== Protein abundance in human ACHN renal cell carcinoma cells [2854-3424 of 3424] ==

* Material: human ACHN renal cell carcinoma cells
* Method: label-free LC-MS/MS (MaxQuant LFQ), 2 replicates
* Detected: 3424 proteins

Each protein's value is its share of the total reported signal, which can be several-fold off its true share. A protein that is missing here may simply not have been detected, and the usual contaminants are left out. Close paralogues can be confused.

SHPK [Q9UHJ6]: 7.1 ppm; CHMP2B [Q9UQN3]: 7 ppm; HSPA12A [O43301]: 7 ppm; DCAF12L1/DCAF12L2 [Q5VU92]: 7 ppm; SPIN1/SPIN3/SPIN2B/… [Q9Y657]: 7 ppm; ADA [P00813]: 7 ppm; CMSS1 [Q9BQ75]: 7 ppm; MRPS23 [Q9Y3D9]: 7 ppm; TAGLN3 [Q9UI15]: 7 ppm.
SUPT4H1 [P63272]: 7 ppm; SMAP1 [Q8IYB5]: 6.9 ppm; ZC3H13 [Q5T200]: 6.9 ppm; FMNL2 [Q96PY5]: 6.9 ppm; NRK [Q7Z2Y5]: 6.9 ppm; LOX [P28300]: 6.9 ppm; ACSS3 [Q9H6R3]: 6.9 ppm; BMI1 [P35226]: 6.9 ppm; NFS1 [Q9Y697]: 6.9 ppm.
PACSIN3 [Q9UKS6]: 6.8 ppm; SNF8 [Q96H20]: 6.8 ppm; ANK3 [Q12955]: 6.8 ppm; MRPL17 [Q9NRX2]: 6.8 ppm; GINS3 [Q9BRX5]: 6.8 ppm; RB1 [P06400]: 6.8 ppm; PVR [P15151]: 6.8 ppm; MOGS [Q13724]: 6.8 ppm; VPS26C [O14972]: 6.8 ppm.
ISY1 [Q9ULR0]: 6.8 ppm; ISOC1 [Q96CN7]: 6.8 ppm; MRPS30 [Q9NP92]: 6.7 ppm; CDC27 [P30260]: 6.7 ppm; SS18 [Q15532]: 6.7 ppm; SARG [Q9BW04]: 6.7 ppm; EPN1/EPN3 [Q9Y6I3]: 6.7 ppm; SRPK2/SRPK3 [P78362]: 6.7 ppm; PNKP [Q96T60]: 6.7 ppm.
FDFT1 [P37268]: 6.7 ppm; SRSF4 [Q08170]: 6.7 ppm; STAU2 [Q9NUL3]: 6.6 ppm; HACD3 [Q9P035]: 6.6 ppm; MAPKAPK3 [Q16644]: 6.6 ppm; NME7 [Q9Y5B8]: 6.6 ppm; TGOLN2 [O43493]: 6.6 ppm; SOD2 [P04179]: 6.6 ppm; RNF181 [Q9P0P0]: 6.6 ppm.
EPS15L1 [Q9UBC2]: 6.6 ppm; SYNE1 [Q8NF91]: 6.5 ppm; ALDH16A1 [Q8IZ83]: 6.5 ppm; TRMT1 [Q9NXH9]: 6.5 ppm; CNRIP1 [Q96F85]: 6.5 ppm; TERF2IP [Q9NYB0]: 6.5 ppm; BCL2L12 [Q9HB09]: 6.4 ppm; KEAP1 [Q14145]: 6.4 ppm; CHAF1B [Q13112]: 6.4 ppm.
DDX51 [Q8N8A6]: 6.4 ppm; ERCC3 [P19447]: 6.4 ppm; EXOC5 [O00471]: 6.4 ppm; UBFD1 [O14562]: 6.4 ppm; SNAP29 [O95721]: 6.4 ppm; ANKRD2 [Q9GZV1]: 6.3 ppm; ANKHD1 [Q8IWZ3]: 6.3 ppm; STK4 [Q13043]: 6.3 ppm; MRPL38 [Q96DV4]: 6.3 ppm.
RAPH1 [Q70E73]: 6.3 ppm; CHAMP1 [Q96JM3]: 6.2 ppm; ELP1 [O95163]: 6.2 ppm; MICAL2 [O94851]: 6.2 ppm; MCAT [Q8IVS2]: 6.2 ppm; ABHD12 [Q8N2K0]: 6.2 ppm; P3H3 [Q8IVL6]: 6.2 ppm; NDUFA13 [Q9P0J0]: 6.2 ppm; MYEF2 [Q9P2K5]: 6.2 ppm.
IVD [P26440]: 6.2 ppm; LRRC20 [Q8TCA0]: 6.2 ppm; EARS2 [Q5JPH6]: 6.2 ppm; BET1 [O15155]: 6.2 ppm; EZH2 [Q15910]: 6.1 ppm; SEPTIN6 [Q14141]: 6.1 ppm; DPP9 [Q86TI2]: 6.1 ppm; CCDC59 [Q9P031]: 6.1 ppm; MED29 [Q9NX70]: 6.1 ppm.
PRNP [P04156]: 6.1 ppm; ATP6V1F [Q16864]: 6.1 ppm; RRM2B [Q7LG56]: 6.1 ppm; HSPB8 [Q9UJY1]: 6.1 ppm; PIK3C2A [O00443]: 6.1 ppm; DAG1 [Q14118]: 6 ppm; NDUFA7 [O95182]: 6 ppm; CCDC12 [Q8WUD4]: 6 ppm; NME4 [O00746]: 6 ppm.
CHMP3 [Q9Y3E7]: 6 ppm; USP19 [O94966]: 6 ppm; TBC1D5 [Q92609]: 5.9 ppm; GOLM1 [Q8NBJ4]: 5.9 ppm; SAR1B [Q9Y6B6]: 5.9 ppm; BPNT2 [Q9NX62]: 5.8 ppm; UAP1L1 [Q3KQV9]: 5.8 ppm; THYN1 [Q9P016]: 5.8 ppm; LMCD1 [Q9NZU5]: 5.8 ppm.
OXA1L [Q15070]: 5.8 ppm; DLGAP5 [Q15398]: 5.8 ppm; UTP25 [Q68CQ4]: 5.8 ppm; TRIO [O75962]: 5.8 ppm; RGPD3/RGPD4 [A6NKT7]: 5.8 ppm; MYL6B [P14649]: 5.8 ppm; ITGA5 [P08648]: 5.8 ppm; PREPL [Q4J6C6]: 5.8 ppm; GOLGA4 [Q13439]: 5.8 ppm.
RABGGTA [Q92696]: 5.8 ppm; PIGS [Q96S52]: 5.8 ppm; SETD7 [Q8WTS6]: 5.8 ppm; CETN2/CETN1 [P41208]: 5.8 ppm; NDUFAF2 [Q8N183]: 5.8 ppm; TMA7 [Q9Y2S6]: 5.7 ppm; MRPL54 [Q6P161]: 5.7 ppm; ATP13A1 [Q9HD20]: 5.7 ppm; ZNF330 [Q9Y3S2]: 5.7 ppm.
L3HYPDH [Q96EM0]: 5.6 ppm; DENND10/DENND10P1 [Q8TCE6]: 5.6 ppm; RRAGC/RRAGD [Q9HB90]: 5.6 ppm; RIPOR1 [Q6ZS17]: 5.6 ppm; ELP3 [Q9H9T3]: 5.6 ppm; PDZD11 [Q5EBL8]: 5.6 ppm; COBLL1 [Q53SF7]: 5.6 ppm; ITGB5 [P18084]: 5.5 ppm; DHX37 [Q8IY37]: 5.5 ppm.
DERL1 [Q9BUN8]: 5.5 ppm; RAB5A [P20339]: 5.5 ppm; PAK4/PAK5 [O96013]: 5.5 ppm; TTC5 [Q8N0Z6]: 5.5 ppm; MOB4 [Q9Y3A3]: 5.5 ppm; EHHADH [Q08426]: 5.4 ppm; MIS18A [Q9NYP9]: 5.4 ppm; GOLGA2 [Q08379]: 5.4 ppm; RBFOX2 [O43251]: 5.4 ppm.
TUBGCP3 [Q96CW5]: 5.4 ppm; RAB5B [P61020]: 5.4 ppm; COMMD8 [Q9NX08]: 5.4 ppm; ATG16L1 [Q676U5]: 5.4 ppm; IKBKG [Q9Y6K9]: 5.4 ppm; HJURP [Q8NCD3]: 5.4 ppm; UBL7 [Q96S82]: 5.4 ppm; DRG2 [P55039]: 5.3 ppm; HS2ST1 [Q7LGA3]: 5.3 ppm.
CEP55 [Q53EZ4]: 5.3 ppm; NDUFS8 [O00217]: 5.3 ppm; AMOTL2 [Q9Y2J4]: 5.3 ppm; CCS [O14618]: 5.3 ppm; VKORC1L1 [Q8N0U8]: 5.2 ppm; EPHB2 [P29323]: 5.2 ppm; IQGAP3 [Q86VI3]: 5.2 ppm; NVL [O15381]: 5.2 ppm; DPH5 [Q9H2P9]: 5.2 ppm.
CSK/MATK [P41240]: 5.2 ppm; MAN2A1/MAN2A2 [Q16706]: 5.2 ppm; WASHC5 [Q12768]: 5.2 ppm; CD70 [P32970]: 5.2 ppm; SNAPIN [O95295]: 5.2 ppm; NELFCD [Q8IXH7]: 5.2 ppm; ADD3 [Q9UEY8]: 5.2 ppm; THBS3 [P49746]: 5.2 ppm; RIOX2 [Q8IUF8]: 5.2 ppm.
ARHGEF10 [O15013]: 5.1 ppm; OPTN [Q96CV9]: 5.1 ppm; UBE4B [O95155]: 5.1 ppm; RRP8 [O43159]: 5.1 ppm; LGMN [Q99538]: 5.1 ppm; GINS1 [Q14691]: 5.1 ppm; CHMP1B [Q7LBR1]: 5.1 ppm; ARHGEF2 [Q92974]: 5.1 ppm; PPM1A [P35813]: 5.1 ppm.
RAB29 [O14966]: 5.1 ppm; VPS37B [Q9H9H4]: 5 ppm; KRI1 [Q8N9T8]: 5 ppm; ANAPC5 [Q9UJX4]: 5 ppm; STAT5B [P51692]: 5 ppm; UTP3 [Q9NQZ2]: 4.9 ppm; MPC2 [O95563]: 4.9 ppm; RELL1 [Q8IUW5]: 4.9 ppm; PDE6D [O43924]: 4.9 ppm.
PALS1 [Q8N3R9]: 4.9 ppm; NDFIP2 [Q9NV92]: 4.9 ppm; GNA13 [Q14344]: 4.9 ppm; COG4 [Q9H9E3]: 4.9 ppm; POGZ [Q7Z3K3]: 4.9 ppm; THOC7 [Q6I9Y2]: 4.8 ppm; GTF2B [Q00403]: 4.8 ppm; SMURF2 [Q9HAU4]: 4.8 ppm; PBXIP1 [Q96AQ6]: 4.8 ppm.
VPS45 [Q9NRW7]: 4.8 ppm; KYAT3 [Q6YP21]: 4.8 ppm; SACM1L [Q9NTJ5]: 4.8 ppm; EIF2B4 [Q9UI10]: 4.8 ppm; SMARCD1 [Q96GM5]: 4.8 ppm; GSTCD [Q8NEC7]: 4.8 ppm; PAXX [Q9BUH6]: 4.8 ppm; GOLPH3 [Q9H4A6]: 4.8 ppm; NDUFB11 [Q9NX14]: 4.7 ppm.
DTX3L [Q8TDB6]: 4.7 ppm; TARBP2 [Q15633]: 4.6 ppm; LPCAT1 [Q8NF37]: 4.6 ppm; TAPBP [O15533]: 4.6 ppm; LRRN4 [Q8WUT4]: 4.6 ppm; WAC [Q9BTA9]: 4.6 ppm; TRIAP1 [O43715]: 4.6 ppm; PM20D2 [Q8IYS1]: 4.5 ppm; NDC80 [O14777]: 4.5 ppm.
DGKA [P23743]: 4.5 ppm; PLEKHA2 [Q9HB19]: 4.5 ppm; LARP7 [Q4G0J3]: 4.5 ppm; MRPL28 [Q13084]: 4.5 ppm; ALDH3B1/ALDH3B2 [P43353]: 4.5 ppm; WDR46 [O15213]: 4.5 ppm; NUB1 [Q9Y5A7]: 4.5 ppm; PIGK [Q92643]: 4.5 ppm; OXSM [Q9NWU1]: 4.5 ppm.
ZC3H7B [Q9UGR2]: 4.5 ppm; OGFRL1 [Q5TC84]: 4.4 ppm; CD74 [P04233]: 4.4 ppm; XRCC4 [Q13426]: 4.4 ppm; DBT [P11182]: 4.4 ppm; ALG1 [Q9BT22]: 4.4 ppm; WFS1 [O76024]: 4.4 ppm; SHOC2 [Q9UQ13]: 4.4 ppm; IPO8 [O15397]: 4.4 ppm.
SLC35F6 [Q8N357]: 4.3 ppm; CST3 [P01034]: 4.3 ppm; PTGR2 [Q8N8N7]: 4.3 ppm; ASL [P04424]: 4.3 ppm; PITHD1 [Q9GZP4]: 4.2 ppm; RPRD1A [Q96P16]: 4.2 ppm; CCDC43 [Q96MW1]: 4.2 ppm; TMF1 [P82094]: 4.2 ppm; RHPN2/RHPN2P1 [Q8IUC4]: 4.2 ppm.
MACROH2A2 [Q9P0M6]: 4.2 ppm; FHL3 [Q13643]: 4.2 ppm; APOOL [Q6UXV4]: 4.2 ppm; WASH3P/WASH2P/WASHC1/… [C4AMC7]: 4.2 ppm; CDC42EP3 [Q9UKI2]: 4.2 ppm; KCTD5 [Q9NXV2]: 4.2 ppm; ENOSF1 [Q7L5Y1]: 4.2 ppm; SFXN2 [Q96NB2]: 4.2 ppm; BCAR3 [O75815]: 4.2 ppm.
EHBP1L1 [Q8N3D4]: 4.2 ppm; HARS2 [P49590]: 4.2 ppm; DCP1A [Q9NPI6]: 4.2 ppm; CTDP1 [Q9Y5B0]: 4.1 ppm; FAM114A2 [Q9NRY5]: 4.1 ppm; ERCC5 [P28715]: 4.1 ppm; COL6A1 [P12109]: 4.1 ppm; SLC39A10 [Q9ULF5]: 4.1 ppm; BAZ2A [Q9UIF9]: 4.1 ppm.
CDK12/CDK13 [Q9NYV4]: 4.1 ppm; DDB2 [Q92466]: 4.1 ppm; CCDC134 [Q9H6E4]: 4.1 ppm; MPG [P29372]: 4.1 ppm; OSBPL3 [Q9H4L5]: 4.1 ppm; STXBP2 [Q15833]: 4 ppm; HAUS6 [Q7Z4H7]: 4 ppm; MTMR2 [Q13614]: 4 ppm; FMR1 [Q06787]: 4 ppm.
MMTAG2 [Q9BU76]: 4 ppm; CYSTM1 [Q9H1C7]: 4 ppm; YJU2 [Q9BW85]: 4 ppm; CCNB1 [P14635]: 4 ppm; MRPL22 [Q9NWU5]: 4 ppm; XPO6 [Q96QU8]: 4 ppm; WDR70 [Q9NW82]: 4 ppm; SPATA20 [Q8TB22]: 4 ppm; GABPA [Q06546]: 4 ppm.
ALDH1A3 [P47895]: 4 ppm; SENP3 [Q9H4L4]: 4 ppm; QTRT2 [Q9H974]: 4 ppm; TSC22D2/TSC22D3/TSC22D4 [O75157]: 4 ppm; CHD1 [O14646]: 3.9 ppm; VPS33A [Q96AX1]: 3.9 ppm; CDC23 [Q9UJX2]: 3.9 ppm; BCKDHB [P21953]: 3.9 ppm; ANKMY2 [Q8IV38]: 3.9 ppm.
PAK1 [Q13153]: 3.9 ppm; SETD3 [Q86TU7]: 3.9 ppm; ANKZF1 [Q9H8Y5]: 3.8 ppm; TAOK1 [Q7L7X3]: 3.8 ppm; SNRNP27 [Q8WVK2]: 3.8 ppm; NRP1 [O14786]: 3.8 ppm; MRE11 [P49959]: 3.8 ppm; AIFM2 [Q9BRQ8]: 3.8 ppm; MINPP1 [Q9UNW1]: 3.8 ppm.
PXDN [Q92626]: 3.8 ppm; MBNL2 [Q5VZF2]: 3.8 ppm; ABI2 [Q9NYB9]: 3.8 ppm; LGALSL [Q3ZCW2]: 3.7 ppm; CHD1L [Q86WJ1]: 3.7 ppm; COG6 [Q9Y2V7]: 3.7 ppm; CDKN1B [P46527]: 3.7 ppm; MRTFB [Q9ULH7]: 3.7 ppm; ACOX1 [Q15067]: 3.7 ppm.
STARD9 [Q9P2P6]: 3.7 ppm; POLR1B [Q9H9Y6]: 3.7 ppm; SIGMAR1 [Q99720]: 3.7 ppm; ELOVL1 [Q9BW60]: 3.7 ppm; NABP2/NABP1 [Q9BQ15]: 3.7 ppm; FAM50A/FAM50B [Q14320]: 3.7 ppm; PPP1R10 [Q96QC0]: 3.7 ppm; APPL2 [Q8NEU8]: 3.7 ppm; PANK4 [Q9NVE7]: 3.6 ppm.
GIT2 [Q14161]: 3.6 ppm; MAVS [Q7Z434]: 3.6 ppm; AGAP3/AGAP1 [Q96P47]: 3.6 ppm; ARID1A [O14497]: 3.6 ppm; GDPGP1 [Q6ZNW5]: 3.6 ppm; RABGGTB [P53611]: 3.6 ppm; SLC12A4/SLC12A6 [Q9UP95]: 3.5 ppm; SLC34A2 [O95436]: 3.5 ppm; DPP7 [Q9UHL4]: 3.5 ppm.
SARM1 [Q6SZW1]: 3.5 ppm; BLOC1S1 [P78537]: 3.5 ppm; RBM12B [Q8IXT5]: 3.5 ppm; PIN4 [Q9Y237]: 3.5 ppm; MICAL3 [Q7RTP6]: 3.5 ppm; PTPRE [P23469]: 3.5 ppm; TRIM26 [Q12899]: 3.5 ppm; STRBP [Q96SI9]: 3.5 ppm; COX15 [Q7KZN9]: 3.5 ppm.
DOCK7 [Q96N67]: 3.5 ppm; NBAS [A2RRP1]: 3.5 ppm; MRPS24 [Q96EL2]: 3.5 ppm; MACROD1 [Q9BQ69]: 3.5 ppm; USP36 [Q9P275]: 3.4 ppm; RRAS [P10301]: 3.4 ppm; DCP1B [Q8IZD4]: 3.4 ppm; KDM3B [Q7LBC6]: 3.4 ppm; NCBP3 [Q53F19]: 3.4 ppm.
PIP5K1A [Q99755]: 3.4 ppm; VPS13C [Q709C8]: 3.4 ppm; TRIM32 [Q13049]: 3.4 ppm; PPWD1 [Q96BP3]: 3.4 ppm; NOTCH2 [Q04721]: 3.4 ppm; PDP1 [Q9P0J1]: 3.4 ppm; MED20 [Q9H944]: 3.3 ppm; TRIM21 [P19474]: 3.3 ppm; PRC1 [O43663]: 3.3 ppm.
SAP30 [O75446]: 3.3 ppm; PI4K2A [Q9BTU6]: 3.3 ppm; AKT1 [P31749]: 3.3 ppm; THOC2 [Q8NI27]: 3.3 ppm; GTF2H2C/GTF2H2 [Q6P1K8]: 3.3 ppm; ZNF428 [Q96B54]: 3.3 ppm; UBL4A [P11441]: 3.3 ppm; SHPRH [Q149N8]: 3.3 ppm; MYLK [Q15746]: 3.3 ppm.
SH3GLB2 [Q9NR46]: 3.3 ppm; ZNG1E/ZNG1C/ZNG1A/… [Q5RIA9]: 3.3 ppm; AMIGO2 [Q86SJ2]: 3.2 ppm; CLMN [Q96JQ2]: 3.2 ppm; VPS18 [Q9P253]: 3.2 ppm; TNRC6B [Q9UPQ9]: 3.2 ppm; MPI [P34949]: 3.2 ppm; ATRX [P46100]: 3.2 ppm; ABTB2 [Q8N961]: 3.2 ppm.
GCLC [P48506]: 3.2 ppm; CAMSAP2 [Q08AD1]: 3.1 ppm; SERPINB9 [P50453]: 3.1 ppm; CCNH [P51946]: 3.1 ppm; RILPL1 [Q5EBL4]: 3.1 ppm; MYD88 [Q99836]: 3.1 ppm; CMTR1 [Q8N1G2]: 3.1 ppm; EXOC6 [Q8TAG9]: 3.1 ppm; USP8 [P40818]: 3.1 ppm.
CYB5R1 [Q9UHQ9]: 3 ppm; GPX8 [Q8TED1]: 3 ppm; IRF2BPL [Q9H1B7]: 3 ppm; MNAT1 [P51948]: 3 ppm; KIF20A [O95235]: 3 ppm; NEU1 [Q99519]: 3 ppm; FAM177A1 [Q8N128]: 3 ppm; NBN [O60934]: 3 ppm; PDCD4 [Q53EL6]: 3 ppm.
ZMYM3 [Q14202]: 3 ppm; YIPF3 [Q9GZM5]: 3 ppm; GADD45GIP1 [Q8TAE8]: 2.9 ppm; CAMKK1 [Q8N5S9]: 2.9 ppm; TAMM41 [Q96BW9]: 2.9 ppm; KIDINS220 [Q9ULH0]: 2.9 ppm; RNASEH1 [O60930]: 2.9 ppm; DCTN5 [Q9BTE1]: 2.9 ppm; EXOC8 [Q8IYI6]: 2.9 ppm.
UBR5 [O95071]: 2.9 ppm; TMEM209 [Q96SK2]: 2.9 ppm; ADGRE5 [P48960]: 2.9 ppm; MOXD1 [Q6UVY6]: 2.9 ppm; SLC4A2/SLC4A3 [P04920]: 2.9 ppm; RSF1 [Q96T23]: 2.8 ppm; MZT1 [Q08AG7]: 2.8 ppm; ZFP91 [Q96JP5]: 2.8 ppm; CTNNAL1 [Q9UBT7]: 2.8 ppm.
NMRAL1 [Q9HBL8]: 2.8 ppm; FRYL [O94915]: 2.8 ppm; FCF1 [Q9Y324]: 2.8 ppm; VPS35L [Q7Z3J2]: 2.8 ppm; ECT2 [Q9H8V3]: 2.8 ppm; MAP2K4 [P45985]: 2.8 ppm; LGALS8 [O00214]: 2.7 ppm; DCTN6 [O00399]: 2.7 ppm; CNOT7 [Q9UIV1]: 2.7 ppm.
CDC34 [P49427]: 2.7 ppm; PIK3AP1 [Q6ZUJ8]: 2.7 ppm; PEX11B [O96011]: 2.7 ppm; MARK2 [Q7KZI7]: 2.7 ppm; AFDN [P55196]: 2.6 ppm; PBRM1 [Q86U86]: 2.6 ppm; MAP4K3/MAP4K5 [Q8IVH8]: 2.6 ppm; COG1 [Q8WTW3]: 2.6 ppm; DVL2 [O14641]: 2.6 ppm.
FCGRT [P55899]: 2.6 ppm; GALNT14/GALNT16 [Q96FL9]: 2.6 ppm; AATF [Q9NY61]: 2.6 ppm; VMA22 [Q96NT0]: 2.6 ppm; CDC42BPA [Q5VT25]: 2.5 ppm; NAGLU [P54802]: 2.5 ppm; VPS50 [Q96JG6]: 2.5 ppm; KIF13B [Q9NQT8]: 2.5 ppm; PATL1 [Q86TB9]: 2.5 ppm.
TMEM30A/TMEM30B [Q9NV96]: 2.5 ppm; PPM1F [P49593]: 2.5 ppm; TRIM56 [Q9BRZ2]: 2.5 ppm; CNOT10 [Q9H9A5]: 2.5 ppm; TTF2 [Q9UNY4]: 2.5 ppm; ANKRD28 [O15084]: 2.5 ppm; AFF4 [Q9UHB7]: 2.5 ppm; CXorf38 [Q8TB03]: 2.5 ppm; POP7 [O75817]: 2.5 ppm.
ALS2 [Q96Q42]: 2.5 ppm; EPB41L1 [Q9H4G0]: 2.4 ppm; RUNX2/RUNX3 [Q13950]: 2.4 ppm; ZNF638 [Q14966]: 2.4 ppm; TOR1A [O14656]: 2.4 ppm; SLC15A4 [Q8N697]: 2.4 ppm; VIRMA [Q69YN4]: 2.4 ppm; OTUD4 [Q01804]: 2.4 ppm; VAV2 [P52735]: 2.4 ppm.
TJAP1 [Q5JTD0]: 2.4 ppm; SVIL [O95425]: 2.4 ppm; MBD2 [Q9UBB5]: 2.3 ppm; PLCD3 [Q8N3E9]: 2.3 ppm; NHEJ1 [Q9H9Q4]: 2.3 ppm; MRC2 [Q9UBG0]: 2.3 ppm; BTAF1 [O14981]: 2.3 ppm; FLCN [Q8NFG4]: 2.3 ppm; LDAH [Q9H6V9]: 2.3 ppm.
HERC5 [Q9UII4]: 2.3 ppm; REPIN1 [Q9BWE0]: 2.3 ppm; PTPN13 [Q12923]: 2.3 ppm; PHIP [Q8WWQ0]: 2.3 ppm; MIER1 [Q8N108]: 2.3 ppm; CPS1 [P31327]: 2.3 ppm; MALSU1 [Q96EH3]: 2.3 ppm; ARAP1 [Q96P48]: 2.3 ppm; GEMIN6 [Q8WXD5]: 2.2 ppm.
CRISPLD2 [Q9H0B8]: 2.2 ppm; CHEK1 [O14757]: 2.2 ppm; PIP4K2B [P78356]: 2.2 ppm; EML2 [O95834]: 2.2 ppm; MTIF2 [P46199]: 2.2 ppm; GRIPAP1 [Q4V328]: 2.2 ppm; KIAA2013 [Q8IYS2]: 2.1 ppm; AFTPH [Q6ULP2]: 2.1 ppm; USP22/USP27X [Q9UPT9]: 2.1 ppm.
NF1 [P21359]: 2.1 ppm; TLN2 [Q9Y4G6]: 2.1 ppm; RBM33 [Q96EV2]: 2 ppm; DDX55 [Q8NHQ9]: 2 ppm; METTL26 [Q96S19]: 2 ppm; PLEKHA6 [Q9Y2H5]: 2 ppm; RBCK1 [Q9BYM8]: 2 ppm; MTMR6 [Q9Y217]: 2 ppm; SNX4 [O95219]: 2 ppm.
KNOP1 [Q1ED39]: 2 ppm; URB1 [O60287]: 2 ppm; VPS53 [Q5VIR6]: 1.9 ppm; TCEAL4/TCEAL2 [Q96EI5]: 1.9 ppm; RPS6KA4 [O75676]: 1.9 ppm; SELENOI [Q9C0D9]: 1.9 ppm; DLGAP4 [Q9Y2H0]: 1.8 ppm; SLC12A2 [P55011]: 1.8 ppm; APOBEC3G [Q9HC16]: 1.8 ppm.
USP25 [Q9UHP3]: 1.8 ppm; HAUS7 [Q99871]: 1.8 ppm; ANK2/ANK1 [Q01484]: 1.8 ppm; MSI2 [Q96DH6]: 1.8 ppm; AURKA [O14965]: 1.8 ppm; RNGTT [O60942]: 1.7 ppm; TTI2 [Q6NXR4]: 1.7 ppm; CGNL1 [Q0VF96]: 1.7 ppm; HDHD2 [Q9H0R4]: 1.7 ppm.
PRPF18 [Q99633]: 1.7 ppm; PHRF1 [Q9P1Y6]: 1.7 ppm; SCAF1 [Q9H7N4]: 1.7 ppm; ALPK2 [Q86TB3]: 1.7 ppm; MECR [Q9BV79]: 1.7 ppm; HAUS5 [O94927]: 1.7 ppm; CHMP7 [Q8WUX9]: 1.7 ppm; RAB4A [P20338]: 1.6 ppm; NFKBIB [Q15653]: 1.6 ppm.
STK10 [O94804]: 1.6 ppm; CDCA3 [Q99618]: 1.6 ppm; ANGEL2 [Q5VTE6]: 1.6 ppm; SETD1A [O15047]: 1.6 ppm; APAF1 [O14727]: 1.6 ppm; FMNL3 [Q8IVF7]: 1.5 ppm; NLRX1 [Q86UT6]: 1.5 ppm; MAPK9/MAPK8/MAPK10 [P45984]: 1.5 ppm; RABL2B/RABL2A [Q9UNT1]: 1.5 ppm.
PACS1 [Q6VY07]: 1.5 ppm; PHLDA3 [Q9Y5J5]: 1.5 ppm; NSL1 [Q96IY1]: 1.5 ppm; ALKBH5 [Q6P6C2]: 1.5 ppm; CLIP2 [Q9UDT6]: 1.5 ppm; NT5C3B [Q969T7]: 1.5 ppm; C1D [Q13901]: 1.5 ppm; MAZ [P56270]: 1.4 ppm; CCDC80 [Q76M96]: 1.4 ppm.
LAMC2 [Q13753]: 1.3 ppm; COL1A1 [P02452]: 1.3 ppm; EMC3 [Q9P0I2]: 1.3 ppm; KATNB1 [Q9BVA0]: 1.3 ppm; KIAA1217 [Q5T5P2]: 1.3 ppm; CLCC1 [Q96S66]: 1.3 ppm; GATB [O75879]: 1.3 ppm; BRD3 [Q15059]: 1.3 ppm; RBM5 [P52756]: 1.3 ppm.
P3H4 [Q92791]: 1.3 ppm; NOM1 [Q5C9Z4]: 1.3 ppm; ARMC8 [Q8IUR7]: 1.3 ppm; EPG5 [Q9HCE0]: 1.3 ppm; WDR64 [B1ANS9]: 1.3 ppm; TMEM245 [Q9H330]: 1.3 ppm; PPIP5K2 [O43314]: 1.3 ppm; PIK3C3 [Q8NEB9]: 1.3 ppm; RELCH [Q9P260]: 1.2 ppm.
KCTD10/SGK2/TNFAIP1/… [Q9H3F6]: 1.2 ppm; PPOX [P50336]: 1.1 ppm; CCDC8 [Q9H0W5]: 1.1 ppm; DDX31 [Q9H8H2]: 1.1 ppm; AJUBA [Q96IF1]: 1 ppm; CCDC93 [Q567U6]: 1 ppm; TOX4/TOX2/TOX3 [O94842]: 1 ppm; GPT2 [Q8TD30]: 1 ppm; NOPCHAP1 [Q8N5I9]: 0.99 ppm.
DHX32 [Q7L7V1]: 0.94 ppm; ZMYM2 [Q9UBW7]: 0.94 ppm; ZHX3 [Q9H4I2]: 0.92 ppm; CAMKK2 [Q96RR4]: 0.9 ppm; SP3 [Q02447]: 0.87 ppm; DHTKD1 [Q96HY7]: 0.86 ppm; RRP36 [Q96EU6]: 0.82 ppm; TUFT1 [Q9NNX1]: 0.8 ppm; DICER1 [Q9UPY3]: 0.8 ppm.
XRN1 [Q8IZH2]: 0.77 ppm; TOMM6 [Q96B49]: 0.77 ppm; TUT4 [Q5TAX3]: 0.76 ppm; SCML2 [Q9UQR0]: 0.74 ppm; CNOT11 [Q9UKZ1]: 0.72 ppm; LRRC42 [Q9Y546]: 0.71 ppm; MAX [P61244]: 0.7 ppm; NISCH [Q9Y2I1]: 0.59 ppm; TANGO6 [Q9C0B7]: 0.58 ppm.
MYO19 [Q96H55]: 0.53 ppm; SYNRG [Q9UMZ2]: 0.52 ppm; ASPM [Q8IZT6]: 0.45 ppm; PFKFB2 [O60825]: 0.24 ppm.